Title: Y92H12BR.8 (39S ribosomal protein L15, mitochondrial), Caenorhabditis elegans

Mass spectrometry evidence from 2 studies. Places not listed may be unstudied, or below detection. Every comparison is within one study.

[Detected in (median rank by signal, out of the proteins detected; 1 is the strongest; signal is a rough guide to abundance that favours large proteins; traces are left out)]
whole body | rank 1400 of 5800 (2 studies, 1400 to 1500)
L4 larva | rank 1500 of 6000 (1 study)

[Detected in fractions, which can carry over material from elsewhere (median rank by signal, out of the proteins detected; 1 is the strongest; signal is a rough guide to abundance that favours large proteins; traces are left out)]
L4 larva, mitochondria | rank 1500 of 5900 (1 study)